# Hmha1 (Histocompatibility (Minor) HA-1, isoform CRA_a), Mus musculus [G3X9Q3]

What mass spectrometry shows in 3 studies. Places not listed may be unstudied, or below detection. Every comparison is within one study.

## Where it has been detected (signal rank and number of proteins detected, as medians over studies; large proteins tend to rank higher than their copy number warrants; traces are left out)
• N9 microglia	no. 640 of 6300 (1 study)
• cortical astrocytes	no. 3000 of 6500 (1 study)
• MH22a cells	no. 4200 of 6300 (1 study)

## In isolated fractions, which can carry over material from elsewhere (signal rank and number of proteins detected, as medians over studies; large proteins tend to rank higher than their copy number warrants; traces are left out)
• bone marrow-derived dendritic cells, phagosomes	no. 350 of 2300 (1 study)